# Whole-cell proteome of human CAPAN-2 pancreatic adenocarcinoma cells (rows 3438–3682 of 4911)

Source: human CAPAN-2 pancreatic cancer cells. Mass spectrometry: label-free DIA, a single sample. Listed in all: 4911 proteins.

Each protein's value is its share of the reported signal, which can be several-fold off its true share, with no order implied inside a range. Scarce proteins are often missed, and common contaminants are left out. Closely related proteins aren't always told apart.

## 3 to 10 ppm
AAK1 (AP2-associated protein kinase 1) [Q2M2I8]
ADAM17 (Disintegrin and metalloproteinase domain-containing protein 17) [P78536]
AGO1 (Protein argonaute-1) [Q9UL18]
AIDA (Axin interactor, dorsalization-associated protein) [Q96BJ3]
AKT2 (RAC-beta serine/threonine-protein kinase) [P31751]
AMPD3 (AMP deaminase 3) [Q01432]
ANKRD17 (Ankyrin repeat domain-containing protein 17) [O75179]
ANKRD22 (Ankyrin repeat domain-containing protein 22) [Q5VYY1]
APIP (Methylthioribulose-1-phosphate dehydratase) [Q96GX9]
ARHGAP35 (Rho GTPase-activating protein 35) [Q9NRY4]
ARHGEF2 (Rho guanine nucleotide exchange factor 2) [Q92974]
ARL8A (ADP-ribosylation factor-like protein 8A) [Q96BM9]
ATP11A (Phospholipid-transporting ATPase IH) [P98196]
ATP6V1D (V-type proton ATPase subunit D) [Q9Y5K8]
AUH (Methylglutaconyl-CoA hydratase, mitochondrial) [Q13825]
AURKB (Aurora kinase B) [Q96GD4]
B3GAT3 (Galactosylgalactosylxylosylprotein 3-beta-glucuronosyltransferase 3) [O94766]
B3GNT3 (N-acetyllactosaminide beta-1,3-N-acetylglucosaminyltransferase 3) [Q9Y2A9]
BABAM1 (BRISC and BRCA1-A complex member 1) [Q9NWV8]
BET1L (BET1-like protein) [Q9NYM9]
BIN1 (Myc box-dependent-interacting protein 1) [O00499]
BLMH (Bleomycin hydrolase) [Q13867]
C18orf32 (UPF0729 protein C18orf32) [Q8TCD1]
C9orf78 (Splicing factor C9orf78) [Q9NZ63]
CAMK2G (Calcium/calmodulin-dependent protein kinase type II subunit gamma) [Q13555]
CAPN5 (Calpain-5) [O15484]
CBR4 (3-oxoacyl-[acyl-carrier-protein] reductase) [Q8N4T8]
CC2D1A (Coiled-coil and C2 domain-containing protein 1A) [Q6P1N0]
CCDC12 (Coiled-coil domain-containing protein 12) [Q8WUD4]
CCDC127 (Coiled-coil domain-containing protein 127) [Q96BQ5]
CD276 (CD276 antigen) [Q5ZPR3]
CDCA5 (Sororin) [Q96FF9]
CDK12 (Cyclin-dependent kinase 12) [Q9NYV4]
CDK9 (Cyclin-dependent kinase 9) [P50750]
CGGBP1 (CGG triplet repeat-binding protein 1) [Q9UFW8]
CHEK1 (Serine/threonine-protein kinase Chk1) [O14757]
CHLSN (Protein cholesin) [Q9BRJ6]
CHMP1B (Charged multivesicular body protein 1b) [Q7LBR1]
CHMP6 (Charged multivesicular body protein 6) [Q96FZ7]
CKS2 (Cyclin-dependent kinases regulatory subunit 2) [P33552]
CMIP (C-Maf-inducing protein) [Q8IY22]
CNOT7 (CCR4-NOT transcription complex subunit 7) [Q9UIV1]
COA4 (Cytochrome c oxidase assembly factor 4 homolog, mitochondrial) [Q9NYJ1]
COG5 (Conserved oligomeric Golgi complex subunit 5) [Q9UP83]
COG8 (Conserved oligomeric Golgi complex subunit 8) [Q96MW5]
COL17A1 (Collagen alpha-1(XVII) chain) [Q9UMD9]
COL6A2 (Collagen alpha-2(VI) chain) [P12110]
COMMD4 (COMM domain-containing protein 4) [Q9H0A8]
COPS7A (COP9 signalosome complex subunit 7a) [Q9UBW8]
COX14 (Cytochrome c oxidase assembly protein COX14) [Q96I36]
CPD (Carboxypeptidase D) [O75976]
CRYZL1 (Quinone oxidoreductase-like protein 1) [O95825]
CSNK1D (Casein kinase I isoform delta) [P48730]
CYBA (Cytochrome b-245 light chain) [P13498]
DCAKD (Dephospho-CoA kinase domain-containing protein) [Q8WVC6]
DCTN6 (Dynactin subunit 6) [O00399]
DDX31 (ATP-dependent DNA helicase DDX31) [Q9H8H2]
DDX52 (Probable ATP-dependent RNA helicase DDX52) [Q9Y2R4]
DENND10P1 (Putative DENN domain-containing protein 10 B) [Q6NSW5]
DMAC2L (ATP synthase subunit s, mitochondrial) [Q99766]
DNAH1 (Dynein axonemal heavy chain 1) [Q9P2D7]
DNM3 (Dynamin-3) [Q9UQ16]
DPF2 (Zinc finger protein ubi-d4) [Q92785]
DR1 (Protein Dr1) [Q01658]
ECT2 (Protein ECT2) [Q9H8V3]
EIF1AD (Probable RNA-binding protein EIF1AD) [Q8N9N8]
EIF2D (Eukaryotic translation initiation factor 2D) [P41214]
ELOA (Elongin-A) [Q14241]
ELOVL5 (Very long chain fatty acid elongase 5) [Q9NYP7]
FBP2 (Fructose-1,6-bisphosphatase isozyme 2) [O00757]
FGD4 (FYVE, RhoGEF and PH domain-containing protein 4) [Q96M96]
FGFR1OP2 (FGFR1 oncogene partner 2) [Q9NVK5]
FLYWCH2 (FLYWCH family member 2) [Q96CP2]
FSTL1 (Follistatin-related protein 1) [Q12841]
FTO (Alpha-ketoglutarate-dependent dioxygenase FTO) [Q9C0B1]
FYCO1 (FYVE and coiled-coil domain-containing protein 1) [Q9BQS8]
GABPA (GA-binding protein alpha chain) [Q06546]
GALNT5 (Polypeptide N-acetylgalactosaminyltransferase 5) [Q7Z7M9]
GDPD3 (Lysophospholipase D GDPD3) [Q7L5L3]
GGCX (Vitamin K-dependent gamma-carboxylase) [P38435]
GHDC (GH3 domain-containing protein) [Q8N2G8]
GINS1 (DNA replication complex GINS protein PSF1) [Q14691]
GINS4 (DNA replication complex GINS protein SLD5) [Q9BRT9]
GMFG (Glia maturation factor gamma) [O60234]
GNPAT (Dihydroxyacetone phosphate acyltransferase) [O15228]
GOLGA7 (Golgin subfamily A member 7) [Q7Z5G4]
GOLIM4 (Golgi integral membrane protein 4) [O00461]
GOSR2 (Golgi SNAP receptor complex member 2) [O14653]
GPR107 (Protein GPR107) [Q5VW38]
GSK3B (Glycogen synthase kinase-3 beta) [P49841]
GTPBP10 (GTP-binding protein 10) [A4D1E9]
HABP2 (Factor VII-activating protease) [Q14520]
HSD17B8 ((3R)-3-hydroxyacyl-CoA dehydrogenase) [Q92506]
ICMT (Protein-S-isoprenylcysteine O-methyltransferase) [O60725]
IGF1R (Insulin-like growth factor 1 receptor) [P08069]
IRF3 (Interferon regulatory factor 3) [Q14653]
IRS2 (Insulin receptor substrate 2) [Q9Y4H2]
KATNAL1 (Katanin p60 ATPase-containing subunit A-like 1) [Q9BW62]
KIF21A (Kinesin-like protein KIF21A) [Q7Z4S6]
KLC2 (Kinesin light chain 2) [Q9H0B6]
LAMC1 (Laminin subunit gamma-1) [P11047]
LAS1L (Ribosomal biogenesis protein LAS1L) [Q9Y4W2]
LEMD3 (Inner nuclear membrane protein Man1) [Q9Y2U8]
LIG3 (DNA ligase 3) [P49916]
LMF2 (Lipase maturation factor 2) [Q9BU23]
MAPRE2 (Microtubule-associated protein RP/EB family member 2) [Q15555]
MBNL2 (Muscleblind-like protein 2) [Q5VZF2]
MED20 (Mediator of RNA polymerase II transcription subunit 20) [Q9H944]
MLST8 (Target of rapamycin complex subunit LST8) [Q9BVC4]
MMAA (Methylmalonic aciduria type A protein, mitochondrial) [Q8IVH4]
MOB2 (MOB kinase activator 2) [Q70IA6]
MPG (DNA-3-methyladenine glycosylase) [P29372]
MPHOSPH6 (M-phase phosphoprotein 6) [Q99547]
MRPL20 (Large ribosomal subunit protein bL20m) [Q9BYC9]
MRPL22 (Large ribosomal subunit protein uL22m) [Q9NWU5]
MRPL23 (Large ribosomal subunit protein uL23m) [Q16540]
MRPL28 (Large ribosomal subunit protein bL28m) [Q13084]
MRPL30 (Large ribosomal subunit protein uL30m) [Q8TCC3]
MRPL40 (Large ribosomal subunit protein mL40) [Q9NQ50]
MRPL50 (Large ribosomal subunit protein mL50) [Q8N5N7]
MRPL53 (Large ribosomal subunit protein mL53) [Q96EL3]
MRPL55 (Large ribosomal subunit protein mL55) [Q7Z7F7]
MRPS18A (Large ribosomal subunit protein mL66) [Q9NVS2]
MTIF2 (Translation initiation factor IF-2, mitochondrial) [P46199]
MYD88 (Myeloid differentiation primary response protein MyD88) [Q99836]
MYO9B (Unconventional myosin-IXb) [Q13459]
NAA35 (N-alpha-acetyltransferase 35, NatC auxiliary subunit) [Q5VZE5]
NACC1 (Nucleus accumbens-associated protein 1) [Q96RE7]
NCAPH (Condensin complex subunit 2) [Q15003]
NCDN (Neurochondrin) [Q9UBB6]
NDUFA3 (NADH dehydrogenase [ubiquinone] 1 alpha subcomplex subunit 3) [O95167]
NDUFAF4 (NADH dehydrogenase [ubiquinone] 1 alpha subcomplex assembly factor 4) [Q9P032]
NDUFAF7 (Protein arginine methyltransferase NDUFAF7, mitochondrial) [Q7L592]
NDUFB4 (NADH dehydrogenase [ubiquinone] 1 beta subcomplex subunit 4) [O95168]
NDUFB5 (NADH dehydrogenase [ubiquinone] 1 beta subcomplex subunit 5, mitochondrial) [O43674]
NDUFB7 (NADH dehydrogenase [ubiquinone] 1 beta subcomplex subunit 7) [P17568]
NECAP1 (Adaptin ear-binding coat-associated protein 1) [Q8NC96]
NFXL1 (NF-X1-type zinc finger protein NFXL1) [Q6ZNB6]
NOB1 (RNA-binding protein NOB1) [Q9ULX3]
NPM3 (Nucleoplasmin-3) [O75607]
NRP2 (Neuropilin-2) [O60462]
NSUN5 (28S rRNA (cytosine-C(5))-methyltransferase) [Q96P11]
NUDT2 (Bis(5'-nucleosyl)-tetraphosphatase [asymmetrical]) [P50583]
ORMDL2 (ORM1-like protein 2) [Q53FV1]
OTUD6B (Deubiquitinase OTUD6B) [Q8N6M0]
OVCA2 (Esterase OVCA2) [Q8WZ82]
OXSM (3-oxoacyl-[acyl-carrier-protein] synthase, mitochondrial) [Q9NWU1]
PALS2 (Protein PALS2) [Q9NZW5]
PCBP3 (Poly(rC)-binding protein 3) [P57721]
PDCL3 (Phosducin-like protein 3) [Q9H2J4]
PFKFB2 (6-phosphofructo-2-kinase/fructose-2,6-bisphosphatase 2) [O60825]
PGM2L1 (Glucose 1,6-bisphosphate synthase) [Q6PCE3]
PHIP (PH-interacting protein) [Q8WWQ0]
PHYKPL (5-phosphohydroxy-L-lysine phospho-lyase) [Q8IUZ5]
PIEZO1 (Piezo-type mechanosensitive ion channel component 1) [Q92508]
PIK3C2A (Phosphatidylinositol 4-phosphate 3-kinase C2 domain-containing subunit alpha) [O00443]
PIP4P1 (Type 1 phosphatidylinositol 4,5-bisphosphate 4-phosphatase) [Q86T03]
PKN1 (Serine/threonine-protein kinase N1) [Q16512]
PLEK2 (Pleckstrin-2) [Q9NYT0]
POGLUT2 (Protein O-glucosyltransferase 2) [Q6UW63]
POGZ (Pogo transposable element with ZNF domain) [Q7Z3K3]
POLA2 (DNA polymerase alpha subunit B) [Q14181]
POLR1F (DNA-directed RNA polymerase I subunit RPA43) [Q3B726]
POP7 (Ribonuclease P protein subunit p20) [O75817]
PPP2R5E (Serine/threonine-protein phosphatase 2A 56 kDa regulatory subunit epsilon isoform) [Q16537]
PPP3CC (Serine/threonine-protein phosphatase 2B catalytic subunit gamma isoform) [P48454]
PPP6R1 (Serine/threonine-protein phosphatase 6 regulatory subunit 1) [Q9UPN7]
PRAF2 (PRA1 family protein 2) [O60831]
PRCC (Proline-rich protein PRCC) [Q92733]
PRKRIP1 (PRKR-interacting protein 1) [Q9H875]
PSEN1 (Presenilin-1) [P49768]
PSME3IP1 (PSME3-interacting protein) [Q9GZU8]
PSMG3 (Proteasome assembly chaperone 3) [Q9BT73]
PTGR3 (Prostaglandin reductase 3) [Q8N4Q0]
PUS7 (Pseudouridylate synthase 7 homolog) [Q96PZ0]
PVR (Poliovirus receptor) [P15151]
QPRT (Nicotinate-nucleotide pyrophosphorylase [carboxylating]) [Q15274]
RAB12 (Ras-related protein Rab-12) [Q6IQ22]
RAB4A (Ras-related protein Rab-4A) [P20338]
RABGGTB (Geranylgeranyl transferase type-2 subunit beta) [P53611]
RAI14 (Ankycorbin) [Q9P0K7]
RBM7 (RNA-binding protein 7) [Q9Y580]
RCC1L (RCC1-like G exchanging factor-like protein) [Q96I51]
RETSAT (All-trans-retinol 13,14-reductase) [Q6NUM9]
RIGI (Antiviral innate immune response receptor RIG-I) [O95786]
RIPK1 (Receptor-interacting serine/threonine-protein kinase 1) [Q13546]
RNASEH2C (Ribonuclease H2 subunit C) [Q8TDP1]
RNF126 (E3 ubiquitin-protein ligase RNF126) [Q9BV68]
RPP30 (Ribonuclease P protein subunit p30) [P78346]
RPRD1A (Regulation of nuclear pre-mRNA domain-containing protein 1A) [Q96P16]
RRP15 (RRP15-like protein) [Q9Y3B9]
RUSF1 (RUS family member 1) [Q96GQ5]
RWDD4 (RWD domain-containing protein 4) [Q6NW29]
SAR1B (Small COPII coat GTPase SAR1B) [Q9Y6B6]
SDF2L1 (Stromal cell-derived factor 2-like protein 1) [Q9HCN8]
SDR16C5 (Epidermal retinol dehydrogenase 2) [Q8N3Y7]
SEC14L2 (SEC14-like protein 2) [O76054]
SHOC2 (Leucine-rich repeat protein SHOC-2) [Q9UQ13]
SLC15A1 (Solute carrier family 15 member 1) [P46059]
SLC30A9 (Proton-coupled zinc antiporter SLC30A9, mitochondrial) [Q6PML9]
SLC4A1AP (Kanadaptin) [Q9BWU0]
SMARCA4 (SWI/SNF-related matrix-associated actin-dependent regulator of chromatin subfamily A member 4) [P51532]
SMNDC1 (Survival of motor neuron-related-splicing factor 30) [O75940]
SP1 (Transcription factor Sp1) [P08047]
SPC24 (Kinetochore protein Spc24) [Q8NBT2]
SPC25 (Kinetochore protein Spc25) [Q9HBM1]
SPECC1L (Cytospin-A) [Q69YQ0]
STEAP2 (Metalloreductase STEAP2) [Q8NFT2]
STK4 (Serine/threonine-protein kinase 4) [Q13043]
STRBP (Spermatid perinuclear RNA-binding protein) [Q96SI9]
TARS2 (Threonine--tRNA ligase, mitochondrial) [Q9BW92]
TBC1D2 (TBC1 domain family member 2A) [Q9BYX2]
TCF25 (Ribosome quality control complex subunit TCF25) [Q9BQ70]
TEX264 (Testis-expressed protein 264) [Q9Y6I9]
TFIP11 (Tuftelin-interacting protein 11) [Q9UBB9]
THBS1 (Thrombospondin-1) [P07996]
THUMPD3 (tRNA (guanine(6)-N(2))-methyltransferase THUMP3) [Q9BV44]
TIA1 (Cytotoxic granule associated RNA binding protein TIA1) [P31483]
TIMM8B (Mitochondrial import inner membrane translocase subunit Tim8 B) [Q9Y5J9]
TIMP1 (Metalloproteinase inhibitor 1) [P01033]
TLE3 (Transducin-like enhancer protein 3) [Q04726]
TM7SF2 (Delta(14)-sterol reductase TM7SF2) [O76062]
TMC5 (Transmembrane channel-like protein 5) [Q6UXY8]
TP53I3 (Quinone oxidoreductase PIG3) [Q53FA7]
TPPP3 (Tubulin polymerization-promoting protein family member 3) [Q9BW30]
TRAPPC1 (Trafficking protein particle complex subunit 1) [Q9Y5R8]
TRAPPC5 (Trafficking protein particle complex subunit 5) [Q8IUR0]
TRIM22 (E3 ubiquitin-protein ligase TRIM22) [Q8IYM9]
TRMT1 (tRNA (guanine(26)-N(2))-dimethyltransferase) [Q9NXH9]
TSPAN8 (Tetraspanin-8) [P19075]
TTC9 (Tetratricopeptide repeat protein 9A) [Q92623]
UBE2G2 (Ubiquitin-conjugating enzyme E2 G2) [P60604]
UBFD1 (Ubiquitin domain-containing protein UBFD1) [O14562]
UPF3B (Regulator of nonsense transcripts 3B) [Q9BZI7]
URB1 (Nucleolar pre-ribosomal-associated protein 1) [O60287]
UTP11 (Probable U3 small nucleolar RNA-associated protein 11) [Q9Y3A2]
VAV2 (Guanine nucleotide exchange factor VAV2) [P52735]
WDR45B (WD repeat domain phosphoinositide-interacting protein 3) [Q5MNZ6]
WDR55 (WD repeat-containing protein 55) [Q9H6Y2]
XIAP (E3 ubiquitin-protein ligase XIAP) [P98170]
YIPF6 (Protein YIPF6) [Q96EC8]
YTHDC1 (YTH domain-containing protein 1) [Q96MU7]
YTHDF1 (YTH domain-containing family protein 1) [Q9BYJ9]
ZC3HC1 (Zinc finger C3HC-type protein 1) [Q86WB0]
ZNF622 (Cytoplasmic 60S subunit biogenesis factor ZNF622) [Q969S3]